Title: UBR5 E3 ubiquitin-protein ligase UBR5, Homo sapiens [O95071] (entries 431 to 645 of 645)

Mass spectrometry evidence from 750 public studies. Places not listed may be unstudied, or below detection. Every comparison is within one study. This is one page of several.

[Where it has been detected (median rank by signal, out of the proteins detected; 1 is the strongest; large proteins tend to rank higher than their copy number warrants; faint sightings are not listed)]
• limbal epithelial stem cells [rank 2900 of 4100 (1 study)]
• OKF6/TERT1 cells [rank 2900 of 4100 (1 study)]
• MEG-01 cells [rank 3800 of 7300 (2 studies, 2900 to 4800)]
• bronchial epithelial cells [rank 3400 of 5500 (1 study)]
• granulosa cells [rank 3500 of 5700 (1 study)]
• colorectal tumor [rank 4100 of 8000 (2 studies, 3700 to 4500)]
• testis [rank 3500 of 5700 (1 study)]
• midbrain organoids [rank 3700 of 6300 (1 study)]
• AGS cells [rank 3700 of 6400 (2 studies, 3400 to 4000)]
• iPSC-derived dopaminergic neurons [rank 4400 of 8800 (1 study)]
• NCI-H2030 cells [rank 3700 of 6200 (1 study)]
• transplanted colon organoids [rank 3200 of 4700 (1 study)]
• pelvis [rank 3500 of 5400 (1 study)]
• umbilical vein endothelial cells [rank 3600 of 5900 (3 studies, 1500 to 4000)]
• hepatocytes [rank 3400 of 5100 (1 study)]
• prostate cancer organoids [rank 4000 of 7100 (1 study)]
• LS174T cells [rank 3700 of 6000 (1 study)]
• germinal vesicle oocytes [rank 3700 of 6000 (1 study)]
• anterior lens capsule [rank 3600 of 5500 (1 study)]
• Capan-2 cells [rank 3400 of 4900 (1 study)]
• NIH:OVCAR-3 cells [rank 3400 of 4900 (1 study)]
• kidney tubules [rank 3400 of 5000 (1 study)]
• bronchial epithelial cells (Homo sapiens with Severe acute respiratory syndrome-related coronavirus) [rank 3600 of 5400 (1 study)]
• iPSC-derived astrocytes [rank 4100 of 6900 (3 studies, 3900 to 4800)]
• head and neck squamous cell carcinoma tumor [rank 4700 of 9200 (1 study)]
• placenta barrier model [rank 4200 of 7000 (1 study)]
• exocrine pancreas parenchyma [rank 3800 of 5900 (1 study)]
• colon cancer cells [rank 3900 of 6100 (1 study)]
• 2-cell embryo [rank 3900 of 6100 (1 study)]
• telencephalic organoids [rank 3900 of 5900 (1 study)]
• neurons [rank 3800 of 5800 (1 study)]
• kidney cortex [rank 4000 of 6200 (1 study)]
• bronchial epithelial cells (Homo sapiens with Severe acute respiratory syndrome coronavirus 2) [rank 3700 of 5400 (1 study)]
• patient-derived tumoroids [rank 4200 of 6600 (1 study)]
• mobilized peripheral blood CD34+ cells [rank 4600 of 8300 (1 study)]
• luminal progenitor cells [rank 3900 of 5800 (1 study)]
• double-positive cells [rank 4000 of 5800 (1 study)]
• liver metastasis [rank 4400 of 7000 (1 study)]
• choroid plexus organoids [rank 4300 of 6300 (1 study)]
• leukemic stem/progenitor cells [rank 4800 of 7800 (1 study)]
• SK-MEL-2 cells [rank 4500 of 6600 (1 study)]
• cholangiocytes [rank 4800 of 7500 (1 study)]

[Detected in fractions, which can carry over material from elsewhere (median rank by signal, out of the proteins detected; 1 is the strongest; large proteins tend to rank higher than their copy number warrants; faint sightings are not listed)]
• fibroblasts, nucleus [rank 350 of 6600 (1 study)]
• fibroblasts, nucleus (Homo sapiens with Murine respirovirus) [rank 370 of 6600 (1 study)]
• HEK293 cells, polysome fractions 9-10 [rank 260 of 2900 (1 study)]
• Huh7 cells, cytoplasm [rank 460 of 5700 (1 study)]
• foreskin fibroblasts, nucleus [rank 420 of 4500 (1 study)]
• K562 cells, NP-40-soluble fraction [rank 490 of 5400 (1 study)]
• HEK293 cells, polysome fractions 11-20 [rank 390 of 2300 (1 study)]
• RPMI 8226 cells, cell surface [rank 530 of 3400 (1 study)]
• HEK293T cells, microsomes [rank 780 of 6400 (1 study)]
• metastatic melanoma tissue, extracellular vesicles [rank 930 of 6000 (1 study)]
• AMO-1 cells, cell surface [rank 630 of 2600 (1 study)]
• LNCaP cells, extracellular vesicles [rank 830 of 3800 (1 study)]
• fibroblasts, cytosol (Homo sapiens with Murine respirovirus) [rank 1000 of 5900 (1 study)]
• fibroblasts, cytosol [rank 1100 of 6100 (1 study)]
• ARH-77 cells, cell surface [rank 690 of 2500 (1 study)]
• HEK293T cells, REEP5-positive ER membrane vesicles [rank 850 of 3700 (1 study)]
• PC-3 cells, extracellular vesicles [rank 850 of 3600 (1 study)]
• SU-DHL-5 cells, chromatin [rank 900 of 3400 (1 study)]
• HEK293 cells, cytosol [rank 910 of 3500 (1 study)]
• BLaER1 cells, chromatin [rank 1100 of 4800 (1 study)]
• HEK293F cells, nucleus [rank 1300 of 5100 (1 study)]
• fibroblasts, organelles [rank 1900 of 6700 (1 study)]

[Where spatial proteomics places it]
• nucleus [NCI-H1568 cells, NCI-H1975 cells, NCI-H2009 cells, NCI-H727 cells, SGBS preadipocytes]
• cytosol [U2OS cells, A549 cells]

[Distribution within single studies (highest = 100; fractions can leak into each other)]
• induced pluripotent stem cells 100, embryoid bodies 79, foreskin fibroblasts 55
• KG-1 cells 100, HEL92.1.7 cells 99, RS4;11 cells 96, EOL-1 cells 87, down to THP-1 cells 42
• MOLT-17 cells 100, RCH-ACV cells 90, 697 cells 83, MN-60 cells 82, down to PEER cells 45
• KYSE-270 cells 100, SU.86.86 cells 57, COR-L24 cells 41, TT cells 40
• HLE cells 100, HuH-1 cells 99, Huh7 cells 90, PH5CH hepatocytes 80, down to SNU-387 cells 29
• A431 cells 100, K562 cells 99, MCF7 cells 73, Jurkat cells 72, down to BLM cells 44
• Panc 10.05 cells 100, MIA PaCa-2 cells 81, HPAC cells 67, AsPC-1 cells 50, down to SW1990 cells 28
• Jurkat cells 100, K562 cells 100, HEK293 cells 74, LNCaP cells 65, down to RKO cells 27
• HLE cells 100, HuH-1 cells 99, PH5CM-LTb1 cells 93, Huh7 cells 90, down to SNU-387 cells 28
• fractions of neural stem cells: cytosol 100, whole 82, nucleus 28
• fractions of HEK293T cells: microsomes 100, REEP5-positive ER membrane vesicles 67, whole 52
• fractions of HEK293T cells: microsomes 100, SEC61b-positive ER membrane vesicles 94, whole 52
• fractions of MDA-MB-231 cells: small extracellular vesicles 100, large extracellular vesicles 25, blebbisomes 24, motile vesicles 24

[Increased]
• EBV infection (2 days) vs uninfected [primary B cells isolated from human peripheral blood and cultured]: 1.5× (n=3)
• EBV infection (4 days) vs uninfected [primary B cells isolated from human peripheral blood and cultured]: 1.6× (n=3)
• EBV infection (7 days) vs uninfected [primary B cells isolated from human peripheral blood and cultured]: 1.6× (n=3)
• EBV infection (14 days) vs uninfected [primary B cells isolated from human peripheral blood and cultured]: 1.5× (n=3)
• EBV infection (28 days) vs uninfected [primary B cells isolated from human peripheral blood and cultured]: 1.5× (n=3)
• development group (neonates and infants) vs children and adults [brain microvessels isolated from post-mortem human cortex]: 2.9× (n=10)
• invasive carcinoma vs FOXJ1-negative epithelium [laser-microdissected epithelial cells from human fallopian tube lesions and high-grade serous carcinoma]: 1.5× (n=6)
• auranofin vs untreated control [human HCT116 colorectal carcinoma cells]: 1.8× (n=3)
• heat shock vs control [crude chromatin fraction of human HEK293 cells]: 3.6× (n=3)
• heat shock followed by recovery vs control [crude chromatin fraction of human HEK293 cells]: 2.9× (n=3)
• iPSC 201B7 vs parental dermal fibroblasts [human induced pluripotent stem cells 201B7 vs human dermal fibroblasts HDF1388 in culture]: 2.8× (n=3)
• hepatocellular carcinoma tumor vs adjacent non-tumor tissue [liver tissue from patients with hepatocellular carcinoma]: 2.9× (n=124)
• large cell neuroendocrine carcinoma vs adenocarcinoma [early-stage non-small cell lung cancer tumours]: 1.5× (n=10)
• chronic vs acute stimulation at day 6 [in vitro stimulated primary human T cells]: 1.7× (n=3)
• chronic vs acute stimulation at day 8 [in vitro stimulated primary human T cells]: 2.1× (n=3)
• 32 °C vs 37 °C in non-silencing control cells [human U-2 OS osteosarcoma cells]: 1.7× (n=4)
• 32 °C vs 37 °C in CPSF6 knockdown cells [human U-2 OS osteosarcoma cells]: 1.7× (n=4)
• olaparib vs DMSO, both ARH3 knockout with 90 min H2O2 [chromatin fraction of human U2OS ARH3 knockout cells]: 3.4× (n=4)
• H2O2 (5 min) vs untreated [chromatin fraction of human U2OS cells]: 1.7× (n=4)
• TBXT-inhibiting DARPin D4 vs control DARPin E3_5, both with non-targeting sgRNA [human UM-Chor1 chordoma cells expressing Cas9]: 1.6× (n=3)

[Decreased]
• PeS-9 (4 µM, 48 h) vs DMSO vehicle [human 22Rv1 prostate cancer cells]: 1.5× (n=3)
• osteogenic induction for 14 days vs growth medium (day 0), control shRNA cells [human ASC/TERT1 adipose-derived mesenchymal stem cells carrying a control shRNA vector]: 1.6× (n=3)
• hESC-macrophage engraftment vs no macrophages, day 3 [engineered cardiac microtissues from human embryonic stem cell-derived cardiomyocytes and fibroblasts]: 1.8× (n=7)
• day 25 vs day 0 of differentiation [human cerebral organoids derived from stem cells]: 1.6× (n=4)
• day 43 vs day 0 of differentiation [human cerebral organoids derived from stem cells]: 1.6× (n=4)
• day 70 vs day 0 of differentiation [human cerebral organoids derived from stem cells]: 1.8× (n=4)
• day 120 vs day 0 of differentiation [human cerebral organoids derived from stem cells]: 1.8× (n=4)
• 1% O2 vs 20% O2 for 7 days [primary human coronary artery endothelial cells cultured for 7 days]: 2× (n=5)
• cortical organoids (IDMA medium) vs undifferentiated iPSCs [10-week cortical organoids differentiated from human induced pluripotent stem cells vs human induced pluripotent stem cells (UCLiOO017-A-1 line)]: 9× (n=3)
• cortical organoids (BrainPhys medium) vs undifferentiated iPSCs [10-week cortical organoids differentiated from human induced pluripotent stem cells vs human induced pluripotent stem cells (UCLiOO017-A-1 line)]: 45× (n=3)
• 17-AAG vs DMSO, in wild-type cells [human cultured cell line]: 1.5× (n=3)
• gefitinib-resistant HCC827/GR vs parental HCC827 [human HCC827 lung adenocarcinoma cells]: 2.4× (n=3)
• indisulam (24 h) vs DMSO [human HCT116 cells]: 1.6× (n=6)
• chronic heat stress 39 °C for 4 days vs 37 °C, Hsp90α knockout [human HEK293T cells]: 1.7× (n=3)
• chronic heat stress 39 °C for 4 days vs 37 °C, Hsp90β knockout [human HEK293T cells]: 1.6× (n=3)
• cPDS vs untreated [human HEK293T cells]: 1.6× (n=5)
• testosterone, follistatin and myokine cocktail combined vs untreated [human embryonic stem cell-derived skeletal muscle myotubes (GENEA016 line) differentiated in culture]: 2.7× (n=3)
• follistatin vs untreated [human embryonic stem cell-derived skeletal muscle myotubes (GENEA016 line) differentiated in culture]: 1.9× (n=3)
• MVA infection (18 h) vs mock-infected [human HFFF-TERT telomerase-immortalised foreskin fibroblasts]: 1.5× (n=2)
• narciclasine (24 h) vs DMSO [human HMC3 microglial cells]: 3.2× (n=3)
• Torin2 (24 h) vs DMSO [human HMC3 microglial cells]: 2.5× (n=3)
• PSTK knockout vs wild type, both treated with BSO [human HT-1080 cells]: 1.6× (n=5)
• PHD2 and GSTP1 double knockout vs control [human HT29 colorectal cancer cells]: 1.6× (n=3)
• 50 µM mitragynine (24 h) vs DMSO vehicle [human HT-29 colorectal adenocarcinoma cells]: 1.8× (n=5)
• day 7 vs day 0 of differentiation [human imBMEP-A immortalized bone marrow erythroid progenitor cells]: 2.2× (n=8)
• day 1 vs day 0 of neuronal differentiation [H9 human embryonic stem cells differentiating into induced neurons by NGN2 induction]: 1.4× (n=2)
• day 2 vs day 0 of neuronal differentiation [H9 human embryonic stem cells differentiating into induced neurons by NGN2 induction]: 1.6× (n=2)
• day 4 vs day 0 of neuronal differentiation [H9 human embryonic stem cells differentiating into induced neurons by NGN2 induction]: 1.7× (n=2)
• day 6 vs day 0 of neuronal differentiation [H9 human embryonic stem cells differentiating into induced neurons by NGN2 induction]: 1.9× (n=2); this study has 4 more such comparisons
• day 7 of neuronal induction vs undifferentiated iPSCs [human iPSC-derived cells carrying doxycycline-inducible NGN2, cultured feeder-free]: 2.6× (n=3)
• day 14 of neuronal induction vs undifferentiated iPSCs [human iPSC-derived cells carrying doxycycline-inducible NGN2, cultured feeder-free]: 2.5× (n=3)
• day 60 vs day 5 of maturation, cTnC D65A mutant [human iPSC-derived cardiomyocytes]: 33× (n=3)
• day 17 of differentiation vs day 0 [human induced pluripotent stem cells differentiated into keratinocytes in culture]: 1.6× (n=5)
• day 3 of neuronal differentiation vs undifferentiated iPSCs [human KOLF2.1J iPSCs differentiated into neurons in culture]: 1.7× (n=5)
• day 7 of neuronal differentiation vs undifferentiated iPSCs [human KOLF2.1J iPSCs differentiated into neurons in culture]: 2.7× (n=5)
• day 10 of neuronal differentiation vs undifferentiated iPSCs [human KOLF2.1J iPSCs differentiated into neurons in culture]: 3.8× (n=5)
• day 14 of neuronal differentiation vs undifferentiated iPSCs [human KOLF2.1J iPSCs differentiated into neurons in culture]: 4.1× (n=5); this study has 2 more such comparisons
• day 5 vs day 0 of doxycycline-induced NGN3 differentiation [human NGN3-inducible iPSC-derived neurons (NGN3m line) differentiated in culture]: 2× (n=3)
• day 4 of differentiation vs day 0 iPSCs [human Ff-I01 iPSCs differentiated into hepatocyte-like cells in 2D culture]: 2.2× (n=2)
• day 7 of differentiation vs day 0 iPSCs [human Ff-I01 iPSCs differentiated into hepatocyte-like cells in 2D culture]: 2.1× (n=3)
• day 9 of differentiation vs day 0 iPSCs [human Ff-I01 iPSCs differentiated into hepatocyte-like cells in 2D culture]: 2.3× (n=3)
• day 11 of differentiation vs day 0 iPSCs [human Ff-I01 iPSCs differentiated into hepatocyte-like cells in 2D culture]: 2.2× (n=3); this study has 3 more such comparisons
• apical-out suspension culture vs Matrigel culture, both in differentiation medium for 6 days [human jejunal enteroids derived from adult stem cells]: 4.3× (n=4)
• heat shock (0 h recovery) vs mock shock [NP-40-soluble proteins of human K562 cells]: 1.5× (n=3)
• heat shock (1 h recovery) vs mock shock [NP-40-soluble proteins of human K562 cells]: 1.4× (n=3)
• heat shock (2 h recovery) vs mock shock [NP-40-soluble proteins of human K562 cells]: 1.3× (n=3)
• differentiation day 4 (96 h) vs proliferating myoblasts (day -1) [immortalized human KM155C25 skeletal muscle satellite cells]: 1.3× (n=3)
• day 15 of differentiation vs day 0, wild type [human LUHMES cells differentiated towards neurons in culture]: 1.5× (n=3)
• STARD7 shRNA knockdown vs control shRNA [human MCF7 breast cancer cells]: 1.7× (n=3)
• palbociclib (7 days) vs DMSO, in serum-containing medium [human MDA-MB-231 breast cancer cells]: 1.7× (n=2)
• palbociclib (7 days) vs DMSO, serum-free medium for the last 24 h [human MDA-MB-231 breast cancer cells]: 1.8× (n=3)
• radioresistant vs parental (radiosensitive) [human MDA-MB-231 triple-negative breast cancer cells]: 1.6× (n=3)
• day 8 vs day 0 of neuronal induction, 2D culture [human ReNcell neural stem cells differentiated into neurons]: 1.7× (n=2)
• day 18 vs day 0 of neuronal induction, 2D culture [human ReNcell neural stem cells differentiated into neurons]: 1.8× (n=2)
• retinoic acid (7 days) vs vehicle [human SH-SY5Y neuroblastoma cells]: 1.8× (n=3)
• differentiation for 10 days vs undifferentiated, wild type [human SH-SY5Y neuroblastoma cells]: 1.6× (n=3)
• 39 °C vs 37 °C in non-silencing control cells [human U-2 OS osteosarcoma cells]: 1.5× (n=4)
• aging vs control [human WI-38 fibroblast cells]: 1.6×

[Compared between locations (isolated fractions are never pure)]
• fibroblasts vs iPSCs [Homo sapiens]: 1.8× lower (n=3)
• foreskin fibroblasts vs H9 embryonic stem cells [Homo sapiens]: 1.4× lower (n=3)
• foreskin fibroblasts vs HS980 embryonic stem cells [Homo sapiens]: 1.6× lower (n=3)
• nuclear vs cytoplasmic fraction, mock-infected [Homo sapiens foreskin fibroblasts]: 16× higher (n=3)
• nuclear fraction vs cytoplasmic fraction [Homo sapiens HEK293F cells]: 3.9× higher (n=4)
• microsomes vs cell lysate [human HEK293T cells expressing cleavable epitope-tagged REEP5]: 1.8× higher (n=3)
• microsomes vs cell lysate [human HEK293T cells expressing cleavable epitope-tagged SEC61b]: 1.9× higher (n=3)
• HT-29 cells vs iPSCs [Homo sapiens]: 1.4× lower (n=3)
• HUVECs vs iPSCs [Homo sapiens]: 2× lower (n=3)
• MoVes vs small EVs [extracellular vesicles from human MDA-MB-231 breast cancer cells]: 4.1× lower (n=3)
• nucleus vs whole cell input [human neural stem cells]: 2.7× lower (n=4)
• nucleus vs cytosol [human neural stem cells]: 3.4× lower (n=4)

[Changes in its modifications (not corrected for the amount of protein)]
• S110 phosphorylation (O95071): 10% serum (10 min) vs untreated [human cardiac myocytes (HCM) in culture]: 21× higher (n=4)
• S110 phosphorylation (O95071): 10% serum (10 min) vs untreated [human DLD-1 cells]: 2.1× higher (n=4)
• S110 phosphorylation (O95071): 10% serum (10 min) vs untreated [human ML-1 cells]: 2.1× higher (n=4)
• S1308 phosphorylation (O95071): DYRK1B-SFB overexpression (doxycycline, 36 h) vs DYRK1B control line [human RPE1 epithelial cells]: 1.5× higher (n=2)
• S1549 phosphorylation (O95071): CT45 siRNA vs control siRNA, carboplatin [human 59M ovarian cancer cells]: quantified only in siCtrl carboplatin (n=4)
• S1549 phosphorylation (O95071): MRTX1257 (24 h) vs DMSO [human NCI-H358 lung cancer cells]: 1.8× lower (n=4)
• S1549 phosphorylation (O95071): 10% serum (10 min) vs untreated [human HaCaT cells]: 2.3× higher (n=4)
• S1549 phosphorylation (O95071): erdafitinib-resistant vs parental [human JMSU1 bladder cancer cells]: 9.6× lower (n=3)
• S1549 phosphorylation (O95071): activation for 6 h vs unstimulated [human Jurkat T cells]: 1.7× higher (n=3)
• S1549 phosphorylation (O95071): FGF4 (1 h) vs untreated [human MCF-7 breast cancer cells]: 2.4× higher (n=3)
• S1549 phosphorylation (O95071): lapatinib (24 h) vs DMSO [human OE19 oesophageal adenocarcinoma cells]: 2.2× lower (n=3)
• S1549 phosphorylation (O95071): SCF (8 min) vs untreated [human skin-derived mast cells cultured from skin]: 3× higher (n=3)
• S1549 phosphorylation (O95071): SCF (30 min) vs untreated [human skin-derived mast cells cultured from skin]: 2.1× higher (n=3)
• S1549 phosphorylation (O95071): SCF (8 min) vs untreated [human skin-derived mast cells cultured from foreskin tissue]: 3× higher (n=3)
• S1549 phosphorylation (O95071): SCF (30 min) vs untreated [human skin-derived mast cells cultured from foreskin tissue]: 2.1× higher (n=3)
• S1549 phosphorylation (O95071): lipid-tethered Siglec-9 glycopolypeptide vs vehicle, both with LPS for 5 min [CMAS knockout THP-1 macrophages stimulated with LPS]: 1.4× higher (n=3)
• S169 phosphorylation (O95071): 10% serum (10 min) vs untreated [human BT-474 cells]: 6.4× higher (n=4)
• S1740 phosphorylation (O95071): vvDD-IL2 vaccinia virus infection vs mock [human PANC-1 pancreatic carcinoma cells]: 1.5× higher (n=4)
• S1755 phosphorylation (O95071): 10% serum (10 min) vs untreated [human cardiac myocytes (HCM) in culture]: 5.3× higher (n=4)
• S1990 phosphorylation (O95071): cisplatin for 24 h vs untreated, V5-CT45 cells [human OVCAR5 ovarian cancer cells]: 1.9× higher (n=4)
• S2011 phosphorylation (O95071): HBSS starvation (1 h) vs fed DMEM [human A549 cells]: 2.1× higher (n=6)
• S2028 phosphorylation (O95071): 10% serum (10 min) vs untreated [human cardiac myocytes (HCM) in culture]: 2× lower (n=4)
• S2241 phosphorylation (O95071): DYRK1B-SFB overexpression (doxycycline, 36 h) vs DYRK1B control line [human RPE1 epithelial cells]: 2.1× higher (n=2)
• S2241 phosphorylation (O95071): insulin (10 nM, 15 min) vs unstimulated [human SH-SY5Y neuroblastoma cells, serum-starved for 4 h]: 1.6× higher (n=5)
• S2369 phosphorylation (O95071): 10% serum (10 min) vs untreated [human BT-474 cells]: 95× higher (n=4)
• S2369 phosphorylation (O95071): 10% serum (10 min) vs untreated [human DLD-1 cells]: 54× higher (n=4)
• S2369 phosphorylation (O95071): 10% serum (10 min) vs untreated [human ML-1 cells]: 3.2× higher (n=4)
• S327 phosphorylation (O95071): 30 min anti-IgM stimulation vs unstimulated, both with DMSO solvent [human BL-2 Burkitt lymphoma cells]: 2.6× lower (n=2)
• S327 phosphorylation (O95071): 10% serum (10 min) vs untreated [human BT-474 cells]: 3.4× lower (n=4)
• S327 phosphorylation (O95071): 10% serum (10 min) vs untreated [human HaCaT cells]: 2.7× higher (n=4)
• S327 phosphorylation (O95071): cisplatin for 24 h vs untreated, V5-CT45 cells [human OVCAR5 ovarian cancer cells]: 2.3× lower (n=4)
• S327 phosphorylation (O95071): brigatinib (2.5 µM, 1 h) vs untreated [human OVCAR-8 ovarian cancer cells]: 4.9× lower (n=3)
• S327 phosphorylation (O95071): brigatinib (2.5 µM, 24 h) vs untreated [human OVCAR-8 ovarian cancer cells]: 6.5× lower (n=3)
• S327 phosphorylation (O95071): vvDD-IL2 vaccinia virus infection vs mock [human PANC-1 pancreatic carcinoma cells]: 1.4× lower (n=4)
• S334 phosphorylation (O95071): 30 min anti-IgM stimulation vs unstimulated, both with DMSO solvent [human BL-2 Burkitt lymphoma cells]: 1.6× higher (n=2)
• S636 phosphorylation (O95071): 30 min anti-IgM stimulation vs unstimulated, both with DMSO solvent [human BL-2 Burkitt lymphoma cells]: 1.5× higher (n=2)
• S636 phosphorylation (O95071): vvDD-IL2 vaccinia virus infection vs mock [human PANC-1 pancreatic carcinoma cells]: 1.5× higher (n=4)
• S636 phosphorylation (O95071): okadaic acid vs untreated [human retinal pigment epithelial cells]: 1.4× lower (n=3)
• S90 phosphorylation (O95071): 30 min anti-IgM stimulation vs unstimulated, both with DMSO solvent [human BL-2 Burkitt lymphoma cells]: 1.5× lower (n=2)
• T1306 phosphorylation (O95071): kinase-dead DYRK1A(K188R)-SFB vs wild-type DYRK1A-SFB overexpression [human RPE-1 retinal pigment epithelial cells]: 1.7× lower (n=4)
• T2270 phosphorylation (O95071): 30 min anti-IgM stimulation vs unstimulated, both with DMSO solvent [human BL-2 Burkitt lymphoma cells]: 1.6× higher (n=2)
• T637 phosphorylation (O95071): vvDD-IL2 vaccinia virus infection vs mock [human PANC-1 pancreatic carcinoma cells]: 1.7× higher (n=4)
• Y1746 phosphorylation (O95071): 10% serum (10 min) vs untreated [human cardiac myocytes (HCM) in culture]: 5.7× higher (n=4)
• Y1746 phosphorylation (O95071): 10% serum (10 min) vs untreated [human HepG2 cells]: 15× lower (n=4)
• Y1746 phosphotyrosine (O95071): pirtobrutinib vs DMSO in wild-type BTK cells [human TMD8 lymphoma cells expressing BTK]: 1.5× lower (n=2)
• Y1746 phosphotyrosine (O95071): pirtobrutinib vs DMSO in BTK L528W cells [human TMD8 lymphoma cells expressing BTK]: 1.4× lower (n=3)